== SAUSA300_1450, Oxidoreductase, aldo/keto reductase family, Staphylococcus aureus ==

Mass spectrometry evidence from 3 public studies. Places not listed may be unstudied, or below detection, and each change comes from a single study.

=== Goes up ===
6 µM L15 (5 h) vs DMSO, in Staphylococcus aureus USA300 Lac (JE2) cells: 1.5x (n=4)
16 h vs 3 h of growth, in cells of Staphylococcus aureus USA300 LAC grown in TSB: 1.5x (n=4)
cefazolin (16 µg/mL) vs untreated, in Staphylococcus aureus USA300 JE2 cultures in BHI broth: 2.4x (n=3)